OAS-TL1 – Cysteine synthase, Glycine max

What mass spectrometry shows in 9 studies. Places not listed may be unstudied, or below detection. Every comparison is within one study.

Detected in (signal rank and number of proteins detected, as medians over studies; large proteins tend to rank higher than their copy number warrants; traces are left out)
- root: rank 100 of 5500 (1 study)
- leaf: rank 200 of 1800 (4 studies, 180 to 500)
- seed: rank 460 of 3500 (1 study)
- radicle: rank 460 of 3100 (1 study)
- alternative protein food: rank 720 of 4300 (1 study)
- tofu: rank 470 of 1300 (1 study)
- leaf (Glycine max with Tetranychus urticae): rank 450 of 840 (1 study)
- miso (microbial community with Glycine max): rank 740 of 1200 (1 study)